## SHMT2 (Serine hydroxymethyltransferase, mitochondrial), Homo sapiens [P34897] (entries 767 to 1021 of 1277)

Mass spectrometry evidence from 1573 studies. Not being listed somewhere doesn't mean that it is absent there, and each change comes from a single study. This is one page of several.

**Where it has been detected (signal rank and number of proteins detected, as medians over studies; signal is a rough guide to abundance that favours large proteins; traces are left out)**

  glioblastoma tumor: #1000 of 3100 (1 study)
  colon mucosa: #1100 of 3700 (4 studies, 920 to 1200)
  entorhinal cortex: #1300 of 4800 (1 study)
  placenta: #830 of 2100 (2 studies, 370 to 1300)
  platelets: #1000 of 3300 (6 studies, 690 to 1600)
  perirhinal cortex: #1300 of 4900 (1 study)
  cultured adipocytes: #1400 of 6000 (1 study)
  cerebellum: #1100 of 3700 (4 studies, 800 to 2600)
  bronchoalveolar lavage fluid: #1300 of 4600 (1 study)
  lung: #1300 of 4700 (7 studies, 230 to 2000)
  meninges: #1100 of 3100 (1 study)
  hippocampus: #1200 of 4200 (3 studies, 1000 to 1700)
  ileum: #1100 of 3500 (1 study)
  right ventricle myocardium: #990 of 2600 (1 study)
  olfactory mucosa: #1100 of 3300 (1 study)
  synovial membrane: #1600 of 7000 (1 study)
  MCF7-TR cells: #690 of 1300 (1 study)
  naive T cells: #1500 of 5400 (1 study)
  CD3+ T cells: #1100 of 3100 (1 study)
  left ventricle: #1400 of 5000 (5 studies, 970 to 1800)
  monocyte-derived dendritic cells: #920 of 2100 (1 study)
  adipocytes: #1200 of 3700 (2 studies, 430 to 2000)
  pancreatic stroma: #900 of 2000 (1 study)
  esophageal epithelium: #1000 of 2500 (1 study)
  retina: #1300 of 4100 (2 studies)
  heart: #1300 of 4200 (3 studies, 420 to 2300)
  monocyte-derived mature dendritic cells: #1300 of 3900 (1 study)
  C-33 A cells: #770 of 1400 (1 study)
  alveoli: #790 of 1400 (1 study)
  bile: #960 of 2000 (2 studies, 750 to 1200)
  iris: #1100 of 2800 (1 study)
  terminal ileum: #850 of 1500 (1 study)
  circulating osteoprogenitor cells: #1200 of 2900 (1 study)
  heart left ventricle: #1600 of 5500 (3 studies, 740 to 1900)
  umbilical cord blood: #1000 of 2200 (1 study)
  cerebral cortex: #1700 of 5500 (5 studies, 1000 to 1700)
  prefrontal cortex: #2100 of 8500 (1 study)
  adrenal gland: #1800 of 6300 (3 studies, 730 to 2100)
  olfactory bulb: #1300 of 3000 (2 studies, 940 to 1600)
  temporal cortex: #1600 of 4800 (2 studies, 1400 to 1800)
  dentate gyrus: #1600 of 4900 (1 study)
  lung airway cells: #900 of 1500 (1 study)
  fibroblastic foci: #1200 of 2700 (1 study)
  outer annulus fibrosus: #910 of 1500 (1 study)
  chorionic villi: #930 of 1500 (1 study)
  meningioma: #1100 of 2100 (1 study)
  mature monocyte-derived dendritic cells: #1500 of 3800 (1 study)
  sonicate fluid: #1300 of 2700 (1 study)
  urinary bladder: #1700 of 4600 (1 study)
  lung microvascular endothelial cells: #1700 of 4600 (1 study)
  premotor cortex: #1600 of 3700 (1 study)
  visceral adipose tissue: #1300 of 2500 (1 study)
  white matter: #1500 of 3100 (4 studies, 930 to 1700)
  left ventricle myocardium: #1400 of 2700 (2 studies, 1200 to 1600)
  lung alveoli: #1100 of 1700 (1 study)
  skeletal muscle: #1500 of 3000 (9 studies, middle half 1100 to 1900)
  pancreatic tumor stroma: #1200 of 1900 (1 study)
  air-liquid interface bronchial epithelial cultures (Homo sapiens with Rhinovirus C): #1200 of 1900 (1 study)
  thrombus: #1300 of 2300 (1 study)
  dermis: #1400 of 2500 (2 studies, 1100 to 1700)
  amnion: #1300 of 2100 (1 study)
  sensorimotor cortex: #1600 of 3200 (1 study)
  neutrophils: #1800 of 3900 (2 studies, 1200 to 2500)
  interventricular septum: #2100 of 5400 (1 study)
  femoral artery: #1800 of 3600 (1 study)
  colon submucosa/wall: #1600 of 3000 (1 study)
  carotid atherosclerotic plaque: #2000 of 4400 (1 study)
  stratum corneum: #1800 of 3500 (1 study)
  trigeminal ganglion: #1500 of 2300 (1 study)
  muscle-tendon tissue: #1700 of 3000 (1 study)
  aortic valve: #1900 of 3800 (1 study)
  middle temporal gyrus: #1900 of 3200 (1 study)
  myocardium: #2600 of 6000 (1 study)
  sputum: #1700 of 2600 (1 study)
  blood: #2000 of 3400 (1 study)
  right atrial appendage: #2200 of 3900 (1 study)
  subcutaneous adipose tissue: #2500 of 4800 (2 studies, 2300 to 2800)
  mitral valve: #2000 of 3000 (1 study)
  frontal cortex: #2400 of 3900 (4 studies, 1800 to 2700)
  mammary xenograft tumor (Homo sapiens with Mus musculus): #3600 of 8100 (1 study)
  blood neutrophils: #2700 of 4400 (4 studies, 2500 to 2800)
  temporal lobe: #2500 of 3800 (1 study)
  testis: #3500 of 5700 (1 study)

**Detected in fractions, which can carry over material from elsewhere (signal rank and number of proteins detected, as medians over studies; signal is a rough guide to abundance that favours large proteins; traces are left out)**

  HEK293 cells, mitochondria: #17 of 2900 (7 studies, 7 to 83)
  HEK293T cells, mitochondria: #20 of 2800 (3 studies, 15 to 41)
  HEK293T cells, gel filtration complex fractions: #15 of 1500 (1 study)
  K562 cells, mitochondria soluble fraction: #22 of 2200 (1 study)
  K562 cells, mitochondria: #29 of 3100 (1 study)
  fibroblasts, mitochondria: #28 of 2300 (1 study)
  liver, mitochondria: #14 of 480 (1 study)
  HEK293 cells, soluble fraction: #47 of 4300 (1 study)
  MDA-MB-231 cells, mitochondria: #35 of 2100 (1 study)
  U2OS cells, mitochondria-enriched membranes: #48 of 3900 (1 study)
  T47D cells, mitochondria: #40 of 2100 (1 study)
  MCF-12F cells, mitochondria: #44 of 2100 (1 study)
  U2OS cells, mitochondrial membranes: #64 of 3600 (1 study)
  iPSC-derived cortical neurons, insoluble fraction: #65 of 3200 (1 study)
  HD-MB03 cells, nucleus: #56 of 2200 (1 study)
  PC-3 cells, membranes: #85 of 4600 (1 study)
  PLB-985 cells, extracellular vesicles (Homo sapiens with Aspergillus fumigatus): #52 of 1500 (1 study)
  MOLM-13 cells, mitochondria: #63 of 2100 (1 study)
  LAPC-4 cells, extracellular vesicles: #100 of 5600 (1 study)
  glioblastoma cells, mitochondria-associated membranes: #130 of 7500 (1 study)
  HEK293 cells, nucleoplasm: #91 of 3700 (2 studies, 65 to 120)
  kidney organoids, cellular fraction: #97 of 4100 (1 study)
  induced pluripotent stem cells, mitochondria-enriched membranes: #92 of 3300 (1 study)
  IMR-90 cells, soluble fraction: #140 of 7100 (1 study)
  PLB-985 cells, extracellular vesicles: #73 of 1500 (1 study)
  SH-SY5Y cells, mitochondria: #100 of 3000 (1 study)
  umbilical vein endothelial cells, mitochondria: #100 of 2900 (1 study)
  DOK cells, migrasomes: #95 of 2300 (1 study)
  LNCaP cells, extracellular vesicles: #130 of 3800 (1 study)
  RPE1 cells, DNA-protein cross-links: #98 of 2200 (1 study)
  U2OS cells, mitochondria: #97 of 2100 (1 study)
  umbilical vein endothelial cells, mitochondria (Homo sapiens with Acinetobacter baumannii): #110 of 2600 (1 study)
  HT-1197 cells, amyloid fraction: #84 of 1500 (1 study)
  HCT116 cells, nucleus: #120 of 3100 (4 studies, 82 to 620)
  MDA-MB-231 cells, membranes: #150 of 4300 (1 study)
  U2OS cells, SDS-insoluble fraction: #76 of 1000 (1 study)
  T128 cells, cell surface: #140 of 2800 (1 study)
  HAP1 cells, mitochondria: #140 of 2700 (1 study)
  HEK293F cells, microsomes: #160 of 3500 (1 study)
  HCT116 cells, cytoplasm: #160 of 3000 (2 studies, 140 to 170)
  HEK293T cells, mitoribosomes: #69 of 580 (1 study)
  kidney organoids, extracellular matrix: #170 of 3500 (1 study)
  RT4 cells, amyloid fraction: #100 of 1300 (1 study)
  liver, low-speed pellet: #180 of 3600 (1 study)
  activated naive B cells, membranes: #50 of 290 (1 study)
  engineered vascular tissue, ECM-enriched extract (guanidine): #280 of 7800 (1 study)
  L363 cells, cell surface: #180 of 3000 (1 study)
  HEK293 cells, exported nanoparticle-condensate complexes: #170 of 2500 (1 study)
  iPSC-derived cardiac fibroblast matrix, decellularized extracellular matrix: #270 of 5700 (1 study)
  fibroblasts, organelles: #290 of 6700 (1 study)
  K562 cells, NP-40-soluble fraction: #260 of 5400 (1 study)
  fibroblasts, mitochondria-enriched membranes: #200 of 3100 (1 study)
  K562 cells, mitochondria insoluble fraction: #190 of 2700 (1 study)
  BV-173 cells, cell surface: #190 of 2500 (1 study)
  NCCIT cells, membranes: #220 of 3400 (1 study)
  HEK293T cells, lysosomes: #200 of 2700 (1 study)
  Jurkat cells, nucleus: #160 of 1900 (1 study)
  RPMI 8226 cells, cell surface: #210 of 2900 (2 studies, 170 to 240)
  HEK293 cells, nucleus: #130 of 1200 (1 study)
  engineered vascular tissue, soluble extract: #360 of 8100 (1 study)
  fibroblasts, organelles (Homo sapiens with Murine respirovirus): #330 of 6700 (1 study)
  SU-DHL-5 cells, chromatin: #240 of 3400 (1 study)
  HEK293T cells, polyG inclusions: #95 of 520 (1 study)
  trophectoderm stem cells, nanovesicles: #190 of 2100 (1 study)
  fibroblasts, nucleus: #340 of 6600 (1 study)
  SUP-B15 cells, cell surface: #210 of 2300 (1 study)
  HEK293F cells, cytoplasm: #330 of 5700 (1 study)
  fetal cortex cerebroids, cellular CHAPS-soluble fraction: #230 of 2700 (1 study)
  fibroblasts, nucleus (Homo sapiens with Murine respirovirus): #370 of 6600 (1 study)
  RS4;11 cells, cell surface: #240 of 2600 (1 study)
  PC-3 cells, extracellular vesicles: #280 of 3600 (1 study)
  H1299 cells, nuclear inclusions: #270 of 3300 (1 study)
  virions (Zaire ebolavirus with Homo sapiens): #280 of 3300 (1 study)
  MCF7 cells, nucleus: #160 of 980 (1 study)
  EBV B lymphoblastoid cells, cell surface: #260 of 2700 (1 study)
  MIA PaCa-2 cells, soluble fraction: #220 of 2000 (1 study)
  16HBE14o- cells, microvesicles: #310 of 3800 (1 study)
  HCT116 cells, mitochondria: #220 of 1900 (2 studies, 13 to 440)
  HIPEC cells, extracellular vesicles: #250 of 2200 (1 study)
  activated naive B cells, organelles: #120 of 470 (1 study)
  BEAS-2B cells, cytoplasm: #340 of 3800 (1 study)
  AMO-1 cells, cell surface: #290 of 2600 (3 studies, 130 to 420)
  AC16 cells, extracellular vesicles: #250 of 2000 (1 study)
  HEK293T cells, extracellular vesicles: #260 of 2100 (2 studies)
  MCF7 cells, membrane and organelle fraction: #240 of 1800 (1 study)
  HAP1 cells, nucleus: #290 of 2400 (1 study)
  NCI-H358 cells in decellularized lung scaffold, extracellular matrix extract (Homo sapiens with Rattus norvegicus): #330 of 3000 (1 study)
  foreskin fibroblasts, cytoplasm: #470 of 5900 (1 study)
  BLaER1 cells, chromatin: #420 of 4800 (1 study)
  HEK293T cells, FUS droplets: #300 of 2400 (1 study)
  iPSC-derived motor neurons, synaptosomes: #360 of 3300 (1 study)
  MIA PaCa-2 cells, membranes: #300 of 2300 (1 study)
  DiFi cells, extracellular nanoparticles: #230 of 1300 (1 study)
  endothelial cells, soluble fraction: #150 of 530 (1 study)
  TOM-1 cells, cell surface: #310 of 2300 (1 study)
  adipocytes, mitochondria: #290 of 2000 (1 study)
  primary NK cells, extracellular vesicles: #280 of 1700 (1 study)
  MCF-7 cells, extracellular vesicles: #240 of 1200 (2 studies, 40 to 440)
  C-33 A cells, cytoplasm: #330 of 2300 (1 study)
  U2OS cells, nucleus: #380 of 3100 (1 study)
  pancreatic cancer cell lines, cell surface: #410 of 3600 (1 study)
  apoptotic bodies, extracellular vesicles: #330 of 2200 (1 study)
  IMR-90 cells, lysosomes: #260 of 1300 (1 study)
  BEL-1 cells, cell surface: #340 of 2300 (1 study)
  liver, RIPA-insoluble fraction: #280 of 1600 (1 study)
  liver, RIPA-soluble fraction: #340 of 2200 (1 study)
  HepG2 cells, mitochondria: #290 of 1700 (1 study)
  Caco-2 cells, membranes: #370 of 2600 (1 study)
  HPDE cells, culture medium: #320 of 2000 (1 study)
  vascular smooth muscle cells, extracellular vesicles: #460 of 3900 (1 study)
  rhabdomyosarcoma cells, membranes: #490 of 4500 (1 study)
  KE-37 cells, centrosomes: #400 of 3000 (1 study)
  lung adenocarcinoma cell lines, membranes: #350 of 2200 (1 study)
  MIHA cells, extracellular vesicles: #330 of 1800 (1 study)
  SH-SY5Y cells, extracellular neuromelanin-like granules: #340 of 1900 (1 study)
  Huh7 cells, cytoplasm: #600 of 5700 (1 study)
  OMM2.5 cells, extracellular vesicles: #320 of 1600 (1 study)
  K562 cells, lysosomes: #490 of 3700 (1 study)
  breast fibroblasts, extracellular vesicles: #350 of 1900 (1 study)
  RKO cells, culture medium: #380 of 2200 (1 study)
  pancreatic cancer stem cells, culture medium: #300 of 1400 (1 study)
  retina, lysis buffer extract: #540 of 4400 (1 study)
  NGP cells, plasma membrane: #600 of 5500 (1 study)
  ARH-77 cells, cell surface: #410 of 2500 (1 study)
  HCT116 cells, membranes: #460 of 3100 (2 studies, 280 to 640)
  BxPC-3 cells, extracellular vesicles (Homo sapiens with Rattus norvegicus): #260 of 960 (1 study)
  Jurkat cells, extracellular vesicles: #460 of 3100 (2 studies, 330 to 590)
  breast cancer bone metastatic cells, Dact1 condensates: #270 of 1100 (1 study)
  REH cells, cell surface: #400 of 2300 (1 study)
  HS-5 cells, culture medium: #380 of 1900 (1 study)
  HUVEC, extracellular matrix deposit: #370 of 1700 (1 study)
  angular gyrus, sarkosyl-insoluble fraction: #770 of 7500 (1 study)
  MDA-MB-231 cells, nucleus: #610 of 4600 (1 study)
  liver, microsomes: #560 of 3800 (1 study)
  SEM cells, cell surface: #440 of 2400 (1 study)
  fetal cortex cerebroids, soluble ECM fraction: #480 of 2800 (1 study)
  SW480 cells, culture medium: #560 of 3700 (2 studies, 560 to 570)
  HIPEC cells, extracellular vesicles (Homo sapiens with Human betaherpesvirus 5): #440 of 2300 (1 study)
  K562 cells, extracellular vesicles: #320 of 1200 (1 study)
  AGS cells, extracellular vesicles: #360 of 1400 (1 study)
  MHCC97L cells, extracellular vesicles: #360 of 1500 (1 study)
  metastatic melanoma tissue, extracellular vesicles: #740 of 6000 (1 study)
  pancreatic cancer cell lines, nucleus: #520 of 2800 (1 study)
  coronary artery endothelial cells, nucleus: #340 of 1200 (1 study)
  kidney tubulointerstitium, extracellular matrix-enriched fraction: #400 of 1500 (1 study)
  HNSCC cell lines, culture medium: #560 of 3000 (1 study)
  NCI-H358 tumoroids, extracellular matrix extract: #510 of 2500 (1 study)
  MHCCLM3 cells, extracellular vesicles: #400 of 1500 (1 study)
  brain microvascular endothelial cells, extracellular vesicles: #560 of 2900 (1 study)
  SK-BR-3 cells, membranes: #520 of 2500 (1 study)
  KU812 cells, RNA-binding proteome: #400 of 1400 (1 study)
  LoVo cells, extracellular vesicles: #480 of 2000 (1 study)
  HBEC34-KT cells, culture medium: #780 of 5000 (1 study)
  HEK293 cells, chromatin: #740 of 4500 (1 study)
  virions (Human betaherpesvirus 5 with Homo sapiens): #530 of 2300 (2 studies, 440 to 620)
  AGS cells, extracellular vesicles (Homo sapiens with Helicobacter pylori): #440 of 1600 (1 study)
  MDA-MB-231 cells, extracellular vesicles: #510 of 1900 (2 studies, 430 to 590)
  MM.1S cells, cell surface: #630 of 2900 (1 study)
  P493-6 cells, membranes: #620 of 2700 (1 study)
  C91/PL cells, virions (Homo sapiens with Human T-lymphotropic virus 1): #550 of 2100 (1 study)
  MEG-01 cells, secretome: #600 of 2300 (1 study)
  cerebral cortex, sarkosyl-insoluble fraction: #530 of 1800 (1 study)
  LS1034 cells, culture medium: #970 of 5700 (1 study)
  naive pluripotent stem cells, chromatin: #980 of 5600 (1 study)
  Caco-2 cells, culture medium: #590 of 2000 (1 study)
  16HBE14o- cells, microvesicles (Homo sapiens with Mycobacteroides abscessus): #890 of 4500 (1 study)
  MDA-MB-231 cells, culture medium: #690 of 2700 (1 study)
  SH-SY5Y cells, plasma membrane: #900 of 4600 (1 study)
  KBM-7 cells, chromatin: #760 of 3200 (1 study)
  MDS-L cells, nucleus: #670 of 2400 (1 study)
  pancreatic cancer cell lines, culture medium: #880 of 4100 (1 study)
  lung cancer cell lines, culture medium: #890 of 4100 (1 study)